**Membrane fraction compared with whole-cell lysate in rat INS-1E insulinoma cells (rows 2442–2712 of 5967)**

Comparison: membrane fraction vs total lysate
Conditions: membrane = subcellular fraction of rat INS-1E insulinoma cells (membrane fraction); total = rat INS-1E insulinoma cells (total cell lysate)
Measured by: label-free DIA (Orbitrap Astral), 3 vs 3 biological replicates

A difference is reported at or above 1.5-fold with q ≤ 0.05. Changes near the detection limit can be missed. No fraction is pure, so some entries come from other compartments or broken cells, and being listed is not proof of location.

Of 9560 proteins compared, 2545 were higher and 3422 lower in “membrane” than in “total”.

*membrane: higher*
symbol	accession	protein_name	fold	same_direction_in
Chst10	O54702	Carbohydrate sulfotransferase 10	2×	3/3
Pycr2	Q6AY23	Pyrroline-5-carboxylate reductase 2	2×	3/3
Lrp12	A0A8I5ZU40	Low-density lipoprotein receptor-related protein 12	2×	3/3
Dnajc10	Q498R3	DnaJ homolog subfamily C member 10	2×	3/3
Atad3a	Q3KRE0	ATPase family AAA domain-containing protein 3A	2×	3/3
Abhd13	D4A1B6	Protein ABHD13	2×	3/3
Supt20h	A0A0G2KAS5	SPT20 homolog, SAGA complex component	2×	3/3
Elf4	D3ZWM8	E74 like ETS transcription factor 4	2×	3/3
Ccdc22	P86182	Coiled-coil domain-containing protein 22	2×	3/3
Tmem181	B4F7D5	RGD1566403 protein	2×	3/3
Dpm3	D3ZIJ5	Dolichol-phosphate mannosyltransferase subunit 3	2×	3/3
Tmub1	Q53AQ4	Transmembrane and ubiquitin-like domain-containing protein 1	2×	3/3
Clip3	M0R4N9	CAP-GLY domain containing linker protein 3	2×	3/3
Slc35a1	A0A0G2JZH4	Solute carrier family 35 member A1	2×	3/3
Elovl5	Q920L7	Very long chain fatty acid elongase 5	2×	3/3
Gnpat	Q9ES71	Dihydroxyacetone phosphate acyltransferase	2×	3/3
Txndc16	D3ZQK4	Thioredoxin domain containing 16	2×	3/3
Acad10	B5DEF6	Acyl-CoA dehydrogenase family, member 10	2×	3/3
Mmadhc	Q6AYQ6	Cobalamin trafficking protein CblD	2×	3/3
Dnajc13	A0A8I6AX46	DnaJ heat shock protein family (Hsp40) member C13	2×	3/3
Gtf3c6	B0K037	General transcription factor 3C subunit 6	2×	3/3
Srbd1	D4A9B0	S1 RNA-binding domain-containing protein 1	2×	3/3
Noct	Q9ET55	Nocturnin	2×	3/3
Mrpl45	D4A104	Large ribosomal subunit protein mL45	2×	3/3
Zfp385a	B2RYC6	Zinc finger protein 385A	2×	3/3
Twnk	A0ABK0LFN5	Twinkle mtDNA helicase	2×	3/3
Chpf	Q5XIQ8	Hexosyltransferase	2×	3/3
Tmem117	F1LWX9	Transmembrane protein 117	2×	3/3
Hax1	Q7TSE9	HCLS1-associated protein X-1	2×	3/3
Prc1	A0A8I6APJ5	Protein regulator of cytokinesis 1	2×	3/3
Taf5l1	A0ABK0M2M1	TATA-box binding protein associated factor 5 like 1	2×	3/3
Yme1l1	A0A0G2K0B5	YME1-like 1 ATPase	2×	3/3
Rab33b	F1LW77	small monomeric GTPase	2×	3/3
Cox16	D3Z8B0	Cytochrome c oxidase assembly protein COX16 homolog, mitochondrial	2×	3/3
St3gal1	A0A1W2Q5Z7	CMP-N-acetylneuraminate-beta-galactosamide-alpha-2,3-sialyltransferase 1	2×	3/3
Maip1	Q6AY04	m-AAA protease-interacting protein 1, mitochondrial	2×	3/3
Hsd17b7	Q62904	3-keto-steroid reductase/17-beta-hydroxysteroid dehydrogenase 7	2×	3/3
Zdhhc21	A6J842	Palmitoyltransferase	2×	3/3
Nomo1	D3ZSA9	Nodal modulator 1	2×	3/3
Tpp1	Q9EQV6	Tripeptidyl-peptidase 1	2×	3/3
Aldh1l2	A0A8I5ZRH3	10-formyltetrahydrofolate dehydrogenase	2×	3/3
Vma21	A0ABK0M2Z8	Vacuolar ATPase assembly factor VMA21	2×	3/3
Mrps31	B0BN56	Small ribosomal subunit protein mS31	2×	3/3
Ptcd2	A0A8I5ZPV5	Pentatricopeptide repeat-containing protein 2, mitochondrial	2×	3/3
Med19	D3ZAP1	Mediator of RNA polymerase II transcription subunit 19	2×	3/3
Rhot1	A0A0G2K777	Ras homolog gene family member T1	2×	3/3
Pex3	Q9JJK4	Peroxisomal biogenesis factor 3	2×	3/3
Clstn3	A0A8I5Y929	Calsyntenin-3	2×	3/3
Kcnc1	P25122	Voltage-gated potassium channel KCNC1	2×	3/3
Fars2	Q6AYQ3	Phenylalanine--tRNA ligase, mitochondrial	2×	3/3
Slc38a7	Q6JWR2	Sodium-coupled neutral amino acid transporter 7	2×	3/3
Rab30	Q5BK72	RAB30, member RAS onco family	2×	3/3
Tbc1d30	A0A8I5ZYZ5	TBC1 domain family member 30	2×	3/3
Man1b1	B2GUY0	Endoplasmic reticulum mannosyl-oligosaccharide 1,2-alpha-mannosidase	2×	3/3
Zfp516	A0A0G2K242	Zinc finger protein 516	2×	3/3
Adck2	D3ZRE6	NADH:ubiquinone oxidoreductase subunit B2	2×	3/3
Slc25a19	A0ABK0LZ94	Solute carrier family 25 member 19	2×	3/3
Rnf139	B1WC23	E3 ubiquitin-protein ligase RNF139	2×	3/3
Ctdnep1	Q3B7T6	CTD nuclear envelope phosphatase 1	2×	3/3
Ric3	B0B1T9	RIC3 acetylcholine receptor chaperone	2×	3/3
Jmjd1c	A0A8I5ZN85	Probable JmjC domain-containing histone demethylation protein 2C	2×	3/3
Tm2d3	A0A8I6ACD9	TM2 domain-containing protein 3	2×	3/3
Pde3b	Q63085	cGMP-inhibited 3',5'-cyclic phosphodiesterase 3B	2×	3/3
Usp48	F1M9B3	Ubiquitin carboxyl-terminal hydrolase 48	2×	3/3
Slc2a13	Q921A2	Proton myo-inositol cotransporter	2×	3/3
Pcdhb7	M0R4V1	Protocadherin beta 7	2×	3/3
Lrrc8d	Q5U308	Volume-regulated anion channel subunit LRRC8D	2×	3/3
Dpagt1	F7EMK2	UDP-N-acetylglucosamine--dolichyl-phosphate N-acetylglucosaminephosphotransferase	2×	3/3
Manf	P0C5H9	Mesencephalic astrocyte-derived neurotrophic factor	2×	3/3
Mllt1	M0R462	MLLT1, super elongation complex subunit	2×	3/3
Slc17a9	P0DX21	Voltage-gated purine nucleotide uniporter SLC17A9	2×	3/3
Baz1a	F1M4U9	Bromodomain adjacent to zinc finger domain protein 1A	2×	3/3
Mrpl44	A6JW80	Large ribosomal subunit protein mL44	2×	3/3
Kdm6a	A0A8I6A5T3	[histone H3]-trimethyl-L-lysine(27) demethylase	2×	3/3
Yeats2	A0A8I5ZPX3	YEATS domain-containing protein 2	2×	3/3
Copz1	A0A8I6GES6	Coatomer subunit zeta	2×	3/3
Cybc1	Q6AYA6	Cytochrome b-245 chaperone 1	2×	3/3
Igtp	A0A0G2K471	Interferon gamma induced GTPase	2×	3/3
Khdrbs3	A0ABK0LBZ8	KH RNA binding domain containing, signal transduction associated 3	2×	3/3
Lmf1	A0A8I6ABF2	Lipase maturation factor	2×	3/3
Gpd2	P35571	Glycerol-3-phosphate dehydrogenase, mitochondrial	2×	3/3
Swt1	D3ZHR0	Transcriptional protein SWT1	2×	3/3
Kdelr3	F1LPB5	ER lumen protein-retaining receptor	2×	3/3
Myrf	A0A8I6AIU7	Myelin regulatory factor	2×	3/3
Cntnap1	P97846	Contactin-associated protein 1	2×	3/3
Fhdc1	D3ZL83	FH2 domain-containing protein 1	2×	3/3
Syp	P07825	Synaptophysin	2×	3/3
Vapa	Q9Z270	Vesicle-associated membrane protein-associated protein A	2×	3/3
Tapbpl	A0ABK0LHB8	TAP binding protein-like	2×	3/3
Abcb8	Q5RKI8	Mitochondrial potassium channel ATP-binding subunit	2×	3/3
Sin3b	A0ABK0LBX2	SIN3 transcription regulator family member B	2×	3/3
Thoc7	A0A8I6ABD9	THO complex subunit 7	2×	3/3
Phyh	P57093	Phytanoyl-CoA dioxygenase, peroxisomal	2×	3/3
Wapl	D4ADT3	Wings apart-like protein homolog	2×	3/3
Mrps14	A0ABK0LGB8	Mitochondrial ribosomal protein S14	2×	3/3
Camk2a	P11275	Calcium/calmodulin-dependent protein kinase type II subunit alpha	2×	3/3
Tm9sf3	A0A8I6A822	Transmembrane 9 superfamily member	2×	3/3
Usp20	A0A8I6AC85	Ubiquitin carboxyl-terminal hydrolase	2×	3/3
Edem1	D3ZJE0	alpha-1,2-Mannosidase	2×	3/3
Bdp1	A0ABK0KWZ5	B double prime 1, subunit of RNA polymerase III transcription initiation factor IIIB	2×	3/3
Prp2l1	F1MAE5	Proline rich protein 2-like 1	2×	3/3
Man1a2	A0ABK0M4L5	alpha-1,2-Mannosidase	2×	3/3
Xxylt1	D4ADL7	Xyloside xylosyltransferase 1	2×	3/3
Tmem161a	F7EZW5	Transmembrane protein 161A	2×	3/3
Cdk13	A0A8I6AEX0	Cyclin-dependent kinase 13	2×	3/3
St6galnac4	A0A8J8XJY2	ST6 N-acetylgalactosaminide alpha-2,6-sialyltransferase 4	2×	3/3
Mical2	D4A1F2	[F-actin]-monooxygenase MICAL2	2×	3/3
Trabd	A0ABK0M1Y9	TraB domain containing	2×	3/3
Mgat3	Q02527	Beta-1,4-mannosyl-glycoprotein 4-beta-N-acetylglucosaminyltransferase	2×	3/3
Jazf1	A0ABK0LYB3	JAZF zinc finger 1	2×	3/3
Cnpy3	G3V828	Protein canopy homolog 3	2×	3/3
Dnajb14	A0A0G2JTM9	DnaJ homolog subfamily B member 14	2×	3/3
Palm3	D4A1J3	Paralemmin 3	2×	3/3
Nubpl	A0A8I6ARC8	NUBP iron-sulfur cluster assembly factor like	2×	3/3
Pou3f2	P56222	POU domain, class 3, transcription factor 2	2×	3/3
Fam3a	A0A0G2JYZ3	FAM3 metabolism regulating signaling molecule A	2×	3/3
Ccnt1	A0ABK0LWR1	Cyclin-T1	2×	3/3
Atxn7l2	A0ABK0LP53	Ataxin 7-like 2	2×	3/3
Erg28	D3ZBN4	Ergosterol biosynthesis 28 homolog	2×	3/3
Aldh4a1	A0ABK0L3W9	Multifunctional fusion protein	2×	3/3
Tmcc1	D3ZH14	Transmembrane and coiled-coil domain family 1	2×	3/3
Pnpt1	A0ABK0LSR5	polyribonucleotide nucleotidyltransferase	2×	3/3
Slc41a1	A0ABK0LDX1	Solute carrier family 41 member	2×	3/3
Syt5	P47861	Synaptotagmin-5	2×	3/3
Tfam	Q91ZW1	Transcription factor A, mitochondrial	2×	3/3
Asphd1	D3ZWE1	Aspartate beta-hydroxylase domain containing 1	2×	3/3
Leng8	A0A0G2K0W4	Leukocyte receptor cluster member 8	2×	3/3
Ppm1k	A6K136	Protein phosphatase Mn(2+)-dependent 1K	2×	3/3
Pigo	A0A8I6ABT3	Phosphatidylinositol glycan anchor biosynthesis, class O	2×	3/3
G6pc3	Q6AZ83	Glucose-6-phosphatase 3	2×	3/3
Tmem8b	A0ABK0M599	Transmembrane protein 8B	2×	3/3
Tmed1	Q5BK85	Transmembrane emp24 domain-containing protein 1	2×	3/3
Recql5	D4ACP5	ATP-dependent DNA helicase Q5	2×	3/3
Hdhd3	A6J7V3	Haloacid dehalogenase-like hydrolase domain-containing protein 3	1.9×	3/3
Isca2	A0ABK0LB94	Iron-sulfur cluster assembly 2	1.9×	3/3

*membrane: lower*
gene	accession	description	fold	same_direction_in
Mien1	D3ZSU7	Migration and invasion enhancer 1	6.5×	3/3
Vps37c	B5DFF4	VPS37C subunit of ESCRT-I	6.5×	3/3
Map3k4	A0A8I5ZUS1	Mitogen-activated protein kinase kinase kinase 4	6.5×	3/3
Ccnd2	Q04827	G1/S-specific cyclin-D2	6.5×	2/2
Ube2q1	B2GV55	E2 ubiquitin-conjugating enzyme	6.5×	2/2
Akt2	P47197	RAC-beta serine/threonine-protein kinase	6.5×	3/3
Myh9	A0A8J8XU90	Myosin-9	6.5×	3/3
Sh3glb2	Q5PPJ9	Endophilin-B2	6.5×	3/3
Gmip	D3ZA46	Gem-interacting protein	6.5×	3/3
G6pc1	F7EVD4	Proteasome activator complex subunit 3	6.5×	3/3
Ankrd52	D4ACT4	Ankyrin repeat domain 52	6.4×	3/3
Prmt2	Q6AYB9	Protein arginine methyltransferase 2	6.4×	3/3
Ireb2	Q62751	Iron-responsive element-binding protein 2	6.4×	2/2
Prkcz	P09217	Protein kinase C zeta type	6.4×	2/2
Naa50	D4A5Y6	N-alpha-acetyltransferase 50	6.4×	3/3
Wdr77	Q4QR85	Methylosome protein WDR77	6.4×	3/3
Limk1	A0A8I6GL45	LIM domain kinase 1	6.4×	2/2
Herc1	A0A0G2JTT6	HECT and RLD domain containing E3 ubiquitin protein ligase family member 1	6.4×	3/3
Krt18	Q5BJY9	Keratin, type I cytoskeletal 18	6.4×	3/3
Ppp1r13l	F1LW07	Protein phosphatase 1, regulatory subunit 13 like	6.4×	2/2
Zfyve16	D4ADF6	Zinc finger FYVE domain-containing protein 16	6.4×	3/3
Rgs10	A0ABK0LTM1	Regulator of G-protein signaling 10	6.4×	2/2
Echdc1	Q6AYG5	Ethylmalonyl-CoA decarboxylase	6.4×	3/3
Tbc1d8	F1LWZ7	TBC1 domain family, member 8	6.4×	3/3
Drg2	A0A8I5ZWK0	Developmentally-regulated GTP-binding protein 2	6.4×	3/3
Phka1	A0A096MJF7	Phosphorylase b kinase regulatory subunit	6.4×	3/3
Dnm1	A0A8I6ALW7	dynamin GTPase	6.4×	3/3
Sugp2	D3ZJH2	SURP and G patch domain containing 2	6.3×	3/3
Gmfg	A0ABK0LHS7	Glia maturation factor, gamma	6.3×	2/2
Srrm2	A0A8I6A2Y2	Serine/arginine repetitive matrix 2	6.3×	3/3
Tdrp	Q498E2	Testis development-related protein	6.3×	2/2
Myl9	B0BMS8	Myosin light chain 9	6.3×	3/3
Iqgap1	A0A8I6AJK7	IQ motif containing GTPase activating protein 1	6.3×	3/3
Cul4b	D3ZK73	Cullin-4B	6.3×	3/3
Cul4a	B2RYJ3	Cullin-4A	6.3×	3/3
Sgtb	Q80W98	Small glutamine-rich tetratricopeptide repeat-containing protein beta	6.3×	2/2
Ubl4a	B2GV38	Ubiquitin-like protein 4A	6.3×	3/3
Prmt5	D4A0E8	Protein arginine N-methyltransferase 5	6.3×	3/3
Psmb10	Q4KM35	Proteasome subunit beta type-10	6.3×	3/3
Cul1	A0A8I5ZSD2	Cullin 1	6.3×	3/3
Ddx59	D4A2T7	Probable ATP-dependent RNA helicase DDX59	6.3×	3/3
Trim72	A0JPQ4	Tripartite motif-containing protein 72	6.3×	3/3
Psmb3	P40112	Proteasome subunit beta type-3	6.3×	3/3
Snx15	Q4V896	Sorting nexin-15	6.3×	3/3
Dmtn	A0A8I6AT61	Dematin actin binding protein	6.3×	3/3
Yrdc	Q499R4	Threonylcarbamoyl-AMP synthase	6.2×	3/3
Hook1	A0ABK0LH30	Hook microtubule-tethering protein 1	6.2×	3/3
Mtmr3	Q5PQT2	Phosphatidylinositol-3,5-bisphosphate 3-phosphatase MTMR3	6.2×	3/3
Rbsn	D3ZL11	Rabenosyn, RAB effector	6.2×	3/3
Gmpr2	A0A0G2JX25	GMP reductase	6.2×	3/3
Zswim8	A0A8I6B124	Zinc finger, SWIM-type containing 8	6.2×	3/3
Hdac5	A0A8I6G4R8	Histone deacetylase	6.2×	3/3
Tbc1d7	A0ABK0M1L8	TBC1 domain family member 7	6.2×	3/3
Ywhag	P61983	14-3-3 protein gamma	6.2×	3/3
Pde6d	D3ZRD3	Retinal rod rhodopsin-sensitive cGMP 3',5'-cyclic phosphodiesterase subunit delta	6.2×	3/3
Chmp1a	A0A8I6GLB8	Charged multivesicular body protein 1A	6.1×	3/3
Eif5a	Q3T1J1	Eukaryotic translation initiation factor 5A-1	6.1×	3/3
Atg5	Q3MQ06	Autophagy protein 5	6.1×	3/3
Atg16l1	D3ZFK6	Autophagy-related protein 16-1	6.1×	3/3
Nqo1	P05982	NAD(P)H dehydrogenase [quinone] 1	6.1×	3/3
Noc2l	E9PTF3	NOC2-like nucleolar associated transcriptional repressor	6.1×	3/3
Denr	D3ZU54	Density-regulated protein	6.1×	3/3
Bag3	A6IA08	BAG family molecular chaperone regulator 3	6.1×	3/3
Tsc1	Q9Z136	Hamartin	6.1×	3/3
Mvb12a	Q6P777	Multivesicular body subunit 12A	6.1×	3/3
Nap1l1	A0A8I6A6I2	Nucleosome assembly protein 1-like 1	6.1×	3/3
Pnpo	O88794	Pyridoxine-5'-phosphate oxidase	6.1×	3/3
Flot1	Q9Z1E1	Flotillin-1	6.1×	3/3
Psma2	P17220	Proteasome subunit alpha type-2	6.1×	3/3
Rlc-a	P13832	Myosin regulatory light chain RLC-A	6.1×	2/2
Ssh2	A0ABK0LZ34	protein-serine/threonine phosphatase	6.1×	3/3
Rnaseh2c	D4A434	Ribonuclease H2, subunit C	6.1×	3/3
Prps1l1	M0RBK1	ribose-phosphate diphosphokinase	6.1×	3/3
Rnaseh2b	Q5XI96	Ribonuclease H2 subunit B	6.1×	3/3
Wdr45	Q5U2Y0	WD repeat domain phosphoinositide-interacting protein 4	6.1×	3/3
Vipas39	A0A0G2K5Y1	Spermatogenesis-defective protein 39 homolog	6.1×	3/3
Pdcd2	P47816	Programmed cell death protein 2	6×	3/3
Atg12	Q2TBJ5	Ubiquitin-like protein ATG12	6×	3/3
Ncoa7	F1LWN1	Nuclear receptor coactivator 7	6×	3/3
Mcm2	D3ZP96	DNA replication licensing factor MCM2	6×	3/3
Lpin1	A0A8I5ZPU6	phosphatidate phosphatase	6×	3/3
Cks2	A0ABK0LQH7	Cyclin-dependent kinases regulatory subunit	6×	3/3
Wipi1	A0A8I5ZTL1	WD repeat domain phosphoinositide-interacting protein 1	6×	3/3
Tbc1d16	M0R716	TBC1 domain family, member 16	6×	2/2
Hddc2	D3ZKT8	5'-deoxynucleotidase HDDC2	6×	3/3
Mid1ip1	Q6P7D5	Mid1-interacting protein 1	6×	3/3
Sesn2	B2GUV6	Sestrin 2	6×	3/3
Npepps	F1M9V7	Aminopeptidase	6×	3/3
Rtkn	Q6V7V2	Rhotekin	6×	3/3
Pik3r2	A6KA00	Phosphatidylinositol 3-kinase regulatory subunit beta	6×	3/3
Eya3	A0A8I6AMN9	Eyes absent homolog	6×	3/3
Fchsd1	D4AD36	F-BAR and double SH3 domains protein 1	6×	3/3
Arhgef18	A0ABK0L5B4	Rho/Rac guanine nucleotide exchange factor 18	6×	3/3
Glmn	D3ZKQ3	Glomulin, FKBP associated protein	6×	3/3
Grhpr	A0A8J8XIM5	Glyoxylate reductase/hydroxypyruvate reductase	6×	3/3
Eif1	F7F845	Eukaryotic translation initiation factor 1	6×	3/3
Akt1s1	A0ABK0L8K7	AKT1 substrate 1	6×	2/2
Tsc2	A0A0G2JSL4	TSC complex subunit 2	5.9×	3/3
Hlcs	A0A8I6AAD0	Holocarboxylase synthetase	5.9×	3/3
Ubap1	Q5XIS7	Ubiquitin-associated protein 1	5.9×	2/2
Urgcp	A0ABK0LFL2	Upregulator of cell proliferation	5.9×	3/3
Add3	Q62847	Gamma-adducin	5.9×	3/3
Smyd2	Q7M6Z3	N-lysine methyltransferase SMYD2	5.9×	3/3
Huwe1	E9PSZ5	HECT-type E3 ubiquitin transferase	5.9×	3/3
Cops4	Q68FS2	COP9 signalosome complex subunit 4	5.9×	3/3
Lpin3	A0A8J8YGA4	phosphatidate phosphatase	5.9×	3/3
Mif4gd	Q6AXU7	MIF4G domain-containing protein	5.9×	3/3
Ralgdsl2	Q6MGC5	Ral guanine nucleotide dissociation stimulator like 2	5.9×	2/2
Atg2b	F1MAF8	Autophagy related 2B	5.9×	3/3
Psmb9	Q6MGA6	Proteasome subunit beta	5.9×	3/3
Tsr2	A0ABK0M0R4	Pre-rRNA-processing protein TSR2 homolog	5.9×	3/3
Golga4	A0ABK0LNQ2	Golgin A4	5.9×	3/3
Gins1	A6KHH3	DNA replication complex GINS protein PSF1	5.9×	2/2
Vwa5al1	A0A8I5Y0W2	von Willebrand factor A domain-containing protein 5A	5.9×	3/3
Fpgt	A0A0G2K0C0	Fucose-1-phosphate guanylyltransferase	5.9×	2/2
Rtl8a	A0ABK0LBU3	Retrotransposon Gag like 8A	5.8×	3/3
RGD1311745	A0A8L2Q233	Similar to RIKEN cDNA 1110059G10	5.8×	3/3
Parvb	A0A0G2KB09	Parvin, beta	5.8×	3/3
Gsk3a	P18265	Glycogen synthase kinase-3 alpha	5.8×	3/3
Cep41	Q4KM37	Centrosomal protein of 41 kDa	5.8×	3/3
Diaph2	A0A8I5ZLR9	Diaphanous-related formin 2	5.8×	3/3
Rab28	P51158	Ras-related protein Rab-28	5.8×	3/3
Psmb5	G3V7Q6	Proteasome subunit beta	5.8×	3/3
Arih1	A0A8I5ZSJ6	RBR-type E3 ubiquitin transferase	5.8×	3/3
Trafd1	G3V959	TRAF-type zinc finger domain-containing protein 1	5.8×	3/3
Gpn3	G3V652	GPN-loop GTPase 3	5.8×	3/3
Cbfb	Q66HA7	Core-binding factor subunit beta	5.7×	3/3
Add2	F8WFS9	Adducin 2	5.7×	3/3
Zfand5	A0ABK0LP98	Zinc finger AN1-type containing 5	5.7×	3/3
Riok3	D3ZND9	Serine/threonine-protein kinase RIO3	5.7×	3/3
Eipr1	Q5PPK9	EARP and GARP complex-interacting protein 1	5.7×	3/3
Fn3k	D3ZZU8	protein-ribulosamine 3-kinase	5.7×	2/2
Ap4s1	A0ABK0L1N1	AP complex subunit sigma	5.7×	3/3
Cops3	Q68FW9	COP9 signalosome complex subunit 3	5.7×	3/3
Mlxip	F1M051	MLX interacting protein	5.7×	2/2
Ywhae	P62260	14-3-3 protein epsilon	5.7×	3/3